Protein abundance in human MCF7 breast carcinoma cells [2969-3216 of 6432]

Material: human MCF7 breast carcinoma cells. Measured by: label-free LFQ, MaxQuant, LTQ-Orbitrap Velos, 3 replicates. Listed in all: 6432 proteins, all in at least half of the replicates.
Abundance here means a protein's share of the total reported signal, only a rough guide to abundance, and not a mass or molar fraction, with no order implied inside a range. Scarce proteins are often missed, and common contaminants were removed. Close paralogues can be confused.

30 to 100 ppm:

| Gene name | Name |
| --- | --- |
| AASDHPPT | L-aminoadipate-semialdehyde dehydrogenase-phosphopantetheinyl transferase |
| ABCB8 | Mitochondrial potassium channel ATP-binding subunit |
| ABCD3 | ATP-binding cassette sub-family D member 3 |
| ABI2 | Abl interactor 2 |
| ACBD5 | Acyl-CoA-binding domain-containing protein 5 |
| ADPRS | ADP-ribosylhydrolase ARH3 |
| AGFG1 | Arf-GAP domain and FG repeat-containing protein 1 |
| AKT2 | RAC-beta serine/threonine-protein kinase |
| ALG5 | Dolichyl-phosphate beta-glucosyltransferase |
| ANAPC2 | Anaphase-promoting complex subunit 2 |
| ANKFY1 | Rabankyrin-5 |
| ARFGAP2 | ADP-ribosylation factor GTPase-activating protein 2 |
| ARL2 | ADP-ribosylation factor-like protein 2 |
| ARL3 | ADP-ribosylation factor-like protein 3 |
| ARMC8 | Armadillo repeat-containing protein 8 |
| ARMCX3 | Armadillo repeat-containing X-linked protein 3 |
| ATL2 | Atlastin-2 |
| ATP11C | Phospholipid-transporting ATPase IG |
| ATP5PF | ATP synthase peripheral stalk subunit F6, mitochondrial |
| AVL9 | Late secretory pathway protein AVL9 homolog |
| B3GLCT | Beta-1,3-glucosyltransferase |
| BAIAP2L1 | BAR/IMD domain-containing adapter protein 2-like 1 |
| BASP1 | Brain acid soluble protein 1 |
| BAX | Apoptosis regulator BAX |
| BICD2 | Protein bicaudal D homolog 2 |
| CCDC88C | Protein Daple |
| CCNK | Cyclin-K |
| CD44 | CD44 antigen |
| CDC27 | Cell division cycle protein 27 homolog |
| CDC42BPG | Serine/threonine-protein kinase MRCK gamma |
| CDIPT | CDP-diacylglycerol--inositol 3-phosphatidyltransferase |
| CDK7 | Cyclin-dependent kinase 7 |
| CDK8 | Cyclin-dependent kinase 8 |
| CDKAL1 | Threonylcarbamoyladenosine tRNA methylthiotransferase |
| CFAP298 | Cilia- and flagella-associated protein 298 |
| CKS2 | Cyclin-dependent kinases regulatory subunit 2 |
| CLASP2 | CLIP-associating protein 2 |
| COG8 | Conserved oligomeric Golgi complex subunit 8 |
| COMMD10 | COMM domain-containing protein 10 |
| COX5A | Cytochrome c oxidase subunit 5A, mitochondrial |
| CTU2 | Cytoplasmic tRNA 2-thiolation protein 2 |
| CYTB | Cytochrome b |
| CZIB | CXXC motif containing zinc binding protein |
| DAPK3 | Death-associated protein kinase 3 |
| DCTN4 | Dynactin subunit 4 |
| DDB2 | DNA damage-binding protein 2 |
| DHX40 | Probable ATP-dependent RNA helicase DHX40 |
| DLG3 | Disks large homolog 3 |
| DNMT3A | DNA (cytosine-5)-methyltransferase 3A |
| DSCC1 | Sister chromatid cohesion protein DCC1 |
| ECSIT | Evolutionarily conserved signaling intermediate in Toll pathway, mitochondrial |
| EDC3 | Enhancer of mRNA-decapping protein 3 |
| EIF2B5 | Translation initiation factor eIF2B subunit epsilon |
| EIF4A2 | Eukaryotic initiation factor 4A-II |
| EPB41L2 | Band 4.1-like protein 2 |
| EPCAM | Epithelial cell adhesion molecule |
| ERCC4 | DNA repair endonuclease XPF |
| ETNK1 | Ethanolamine kinase 1 |
| FAM120C | Constitutive coactivator of PPAR-gamma-like protein 2 |
| FAM98B | Protein FAM98B |
| FAR1 | Fatty acyl-CoA reductase 1 |
| FASTKD5 | FAST kinase domain-containing protein 5, mitochondrial |
| FIP1L1 | Pre-mRNA 3'-end-processing factor FIP1 |
| FOXA1 | Hepatocyte nuclear factor 3-alpha |
| FOXK1 | Forkhead box protein K1 |
| FYTTD1 | UAP56-interacting factor |
| GALNS | N-acetylgalactosamine-6-sulfatase |
| GCC2 | GRIP and coiled-coil domain-containing protein 2 |
| GINS4 | DNA replication complex GINS protein SLD5 |
| GNG5 | Guanine nucleotide-binding protein G(I)/G(S)/G(O) subunit gamma-5 |
| GNL2 | Nucleolar GTP-binding protein 2 |
| GOLIM4 | Golgi integral membrane protein 4 |
| GOLPH3L | Golgi phosphoprotein 3-like |
| GOSR1 | Golgi SNAP receptor complex member 1 |
| GSTT1 | Glutathione S-transferase theta-1 |
| GTF3C2 | General transcription factor 3C polypeptide 2 |
| GTF3C3 | General transcription factor 3C polypeptide 3 |
| GYG1 | Glycogenin-1 |
| HDAC6 | Protein deacetylase HDAC6 |
| HDDC2 | 5'-deoxynucleotidase HDDC2 |
| HDGFL2 | Hepatoma-derived growth factor-related protein 2 |
| HEATR5B | HEAT repeat-containing protein 5B |
| HIF1AN | Hypoxia-inducible factor 1-alpha inhibitor |
| HZGJ | Dynein axonemal assembly factor 10 |
| IFIT5 | Interferon-induced protein with tetratricopeptide repeats 5 |
| IFT25 | Intraflagellar transport protein 25 homolog |
| IFT74 | Intraflagellar transport protein 74 homolog |
| INTS13 | Integrator complex subunit 13 |
| INTS14 | Integrator complex subunit 14 |
| INTS5 | Integrator complex subunit 5 |
| INTS6 | Integrator complex subunit 6 |
| ITCH | E3 ubiquitin-protein ligase Itchy homolog |
| ITFG1 | T-cell immunomodulatory protein |
| ITGB4 | Integrin beta-4 |
| KEAP1 | Kelch-like ECH-associated protein 1 |
| KIF1B | Kinesin-like protein KIF1B |
| KYAT3 | Kynurenine--oxoglutarate transaminase 3 |
| LAMTOR5 | Ragulator complex protein LAMTOR5 |
| LARP4B | La-related protein 4B |
| LARP7 | La-related protein 7 |
| LARS2 | Leucine--tRNA ligase, mitochondrial |
| LGMN | Legumain |
| LRRC8A | Volume-regulated anion channel subunit LRRC8A |
| LSM1 | U6 snRNA-associated Sm-like protein LSm1 |
| LSM8 | U6 snRNA-associated Sm-like protein LSm8 |
| LTV1 | Protein LTV1 homolog |
| MAN1A2 | Mannosyl-oligosaccharide 1,2-alpha-mannosidase IB |
| MAN1B1 | Endoplasmic reticulum mannosyl-oligosaccharide 1,2-alpha-mannosidase |
| MAPK13 | Mitogen-activated protein kinase 13 |
| MARCHF5 | E3 ubiquitin-protein ligase MARCHF5 |
| MBD4 | Methyl-CpG-binding domain protein 4 |
| MDC1 | Mediator of DNA damage checkpoint protein 1 |
| MED4 | Mediator of RNA polymerase II transcription subunit 4 |
| MIA2 | Melanoma inhibitory activity protein 2 |
| MPHOSPH6 | M-phase phosphoprotein 6 |
| MPRIP | Myosin phosphatase Rho-interacting protein |
| MRPL16 | Large ribosomal subunit protein uL16m |
| MRPL21 | Large ribosomal subunit protein bL21m |
| MRPL40 | Large ribosomal subunit protein mL40 |
| MRPL57 | Large ribosomal subunit protein mL63 |
| MRPS14 | Small ribosomal subunit protein uS14m |
| MTHFS | 5-formyltetrahydrofolate cyclo-ligase |
| MTMR1 | Phosphatidylinositol-3-phosphate phosphatase MTMR1 |
| MTMR12 | Myotubularin-related protein 12 |
| MTPAP | Poly(A) RNA polymerase, mitochondrial |
| MVP | Major vault protein |
| NAA35 | N-alpha-acetyltransferase 35, NatC auxiliary subunit |
| NADK2 | NAD kinase 2, mitochondrial |
| NARS2 | Asparaginyl-tRNA synthetase |
| NCBP2AS2 | Protein NCBP2AS2 |
| NDRG1 | Protein NDRG1 |
| NDUFAF4 | NADH dehydrogenase [ubiquinone] 1 alpha subcomplex assembly factor 4 |
| NFIC | Nuclear factor 1 C-type |
| NHP2 | H/ACA ribonucleoprotein complex subunit 2 |
| NKAP | NF-kappa-B-activating protein |
| NOL7 | U3 small nucleolar RNA-associated protein NOL7 |
| NOLC1 | Nucleolar and coiled-body phosphoprotein 1 |
| NR2C2AP | Nuclear receptor 2C2-associated protein |
| NT5C3A | Cytosolic 5'-nucleotidase 3A |
| NUCKS1 | Nuclear ubiquitous casein and cyclin-dependent kinase substrate 1 |
| ODF2 | Outer dense fiber protein 2 |
| ORC2 | Origin recognition complex subunit 2 |
| OXA1L | Mitochondrial inner membrane protein OXA1L |
| OXR1 | Oxidation resistance protein 1 |
| P4HA2 | Prolyl 4-hydroxylase subunit alpha-2 |
| PAK4 | Serine/threonine-protein kinase PAK 4 |
| PARL | Presenilin-associated rhomboid-like protein, mitochondrial |
| PBK | Lymphokine-activated killer T-cell-originated protein kinase |
| PCCB | Propionyl-CoA carboxylase beta chain, mitochondrial |
| PCYT2 | Ethanolamine-phosphate cytidylyltransferase |
| PELO | Protein pelota homolog |
| PEX5 | Peroxisomal targeting signal 1 receptor |
| PI4KA | Phosphatidylinositol 4-kinase alpha |
| PI4KB | Phosphatidylinositol 4-kinase beta |
| PIH1D1 | PIH1 domain-containing protein 1 |
| PIR | Pirin |
| PLOD2 | Procollagen-lysine,2-oxoglutarate 5-dioxygenase 2 |
| PML-RAR | PML-RAR protein |
| POLR2E | DNA-directed RNA polymerases I, II, and III subunit RPABC1 |
| POLR2L | DNA-directed RNA polymerases I, II, and III subunit RPABC5 |
| POLR3E | DNA-directed RNA polymerase III subunit RPC5 |
| POM121C | Nuclear envelope pore membrane protein POM 121C |
| PPFIA1 | Liprin-alpha-1 |
| PPIG | Peptidyl-prolyl cis-trans isomerase G |
| PPM1F | Protein phosphatase 1F |
| PPP2R1B | Serine/threonine-protein phosphatase 2A 65 kDa regulatory subunit A beta isoform |
| PRKD1 | Serine/threonine-protein kinase D1 |
| PTPMT1 | Phosphatidylglycerophosphatase and protein-tyrosine phosphatase 1 |
| QKI | KH domain-containing RNA-binding protein QKI |
| RAB43 | Ras-related protein Rab-43 |
| RAB9A | Ras-related protein Rab-9A |
| RAI14 | Ankycorbin |
| RALA | Ras-related protein Ral-A |
| RALBP1 | RalA-binding protein 1 |
| REPS1 | RalBP1-associated Eps domain-containing protein 1 |
| RFC1 | Replication factor C subunit 1 |
| RFX1 | MHC class II regulatory factor RFX1 |
| RIC8A | Chaperone Ric-8A |
| RIMOC1 | RAB7A-interacting MON1-CCZ1 complex subunit 1 |
| RMC1 | Regulator of MON1-CCZ1 complex |
| RNF25 | E3 ubiquitin-protein ligase RNF25 |
| RPF1 | Ribosome production factor 1 |
| RPL39/RPL39P5 | Large ribosomal subunit protein eL39 |
| RPRD2 | Regulation of nuclear pre-mRNA domain-containing protein 2 |
| RPS6KA4 | Ribosomal protein S6 kinase alpha-4 |
| RSBN1 | Lysine-specific demethylase 9 |
| RUSF1 | RUS family member 1 |
| RWDD1 | RWD domain-containing protein 1 |
| RWDD4 | RWD domain-containing protein 4 |
| S100A14 | Protein S100-A14 |
| SARS2 | Serine--tRNA ligase, mitochondrial |
| SGTA | Small glutamine-rich tetratricopeptide repeat-containing protein alpha |
| SIPA1L1 | Signal-induced proliferation-associated 1-like protein 1 |
| SLC35B2 | Adenosine 3'-phospho 5'-phosphosulfate transporter 1 |
| SLC44A1 | Choline transporter-like protein 1 |
| SLIRP | SRA stem-loop-interacting RNA-binding protein, mitochondrial |
| SNX4 | Sorting nexin-4 |
| SP100 | Nuclear autoantigen Sp-100 |
| SPAG1 | Sperm-associated antigen 1 |
| SPATS2L | SPATS2-like protein |
| SPCS3 | Signal peptidase complex subunit 3 |
| SPECC1L | Cytospin-A |
| SRBD1 | S1 RNA-binding domain-containing protein 1 |
| STX6 | Syntaxin-6 |
| SUN2 | SUN domain-containing protein 2 |
| TACSTD2 | Tumor-associated calcium signal transducer 2 |
| TAMM41 | Phosphatidate cytidylyltransferase, mitochondrial |
| TAOK3 | Serine/threonine-protein kinase TAO3 |
| TCEA1 | Transcription elongation factor A protein 1 |
| TEX264 | Testis-expressed protein 264 |
| TIMM17B | Mitochondrial import inner membrane translocase subunit Tim17-B |
| TIPRL | TIP41-like protein |
| TM9SF2 | Transmembrane 9 superfamily member 2 |
| TMA7 | Translation machinery-associated protein 7 |
| TMED4 | Transmembrane emp24 domain-containing protein 4 |
| TMEM109 | Voltage-gated monoatomic cation channel TMEM109 |
| TMEM33 | Transmembrane protein 33 |
| TMX2 | Thioredoxin-related transmembrane protein 2 |
| TMX3 | Protein disulfide-isomerase TMX3 |
| TOMM5 | Mitochondrial import receptor subunit TOM5 homolog |
| TP53I3 | Quinone oxidoreductase PIG3 |
| TPMT | Thiopurine S-methyltransferase |
| TPRKB | EKC/KEOPS complex subunit TPRKB |
| TRAPPC13 | Trafficking protein particle complex subunit 13 |
| TRIM16 | Tripartite motif-containing protein 16 |
| TRIM26 | Tripartite motif-containing protein 26 |
| TRIM27 | Zinc finger protein RFP |
| TRIP10 | Cdc42-interacting protein 4 |
| TSEN34 | tRNA-splicing endonuclease subunit Sen34 |
| TUT1 | Speckle targeted PIP5K1A-regulated poly(A) polymerase |
| TXNDC17 | Thioredoxin domain-containing protein 17 |
| TXNDC9 | Thioredoxin domain-containing protein 9 |
| UBA3 | NEDD8-activating enzyme E1 catalytic subunit |
| UBE2G1 | Ubiquitin-conjugating enzyme E2 G1 |
| UBE2T | Ubiquitin-conjugating enzyme E2 T |
| UBL5 | Ubiquitin-like protein 5 |
| UNG | Uracil-DNA glycosylase |
| USP1 | Ubiquitin carboxyl-terminal hydrolase 1 |
| USP24 | Ubiquitin carboxyl-terminal hydrolase 24 |
| VPS11 | Vacuolar protein sorting-associated protein 11 homolog |
| VPS50 | Syndetin |
| XPC | DNA repair protein complementing XP-C cells |
| ZC3H15 | Zinc finger CCCH domain-containing protein 15 |
| ZFYVE16 | Zinc finger FYVE domain-containing protein 16 |
| ZFYVE21 | Zinc finger FYVE domain-containing protein 21 |
| ZHX1 | Zinc fingers and homeoboxes protein 1 |
| ZNG1A/ZNG1B/ZNG1C/… | Zinc-regulated GTPase metalloprotein activator 1A |
| ZRANB2 | Zinc finger Ran-binding domain-containing protein 2 |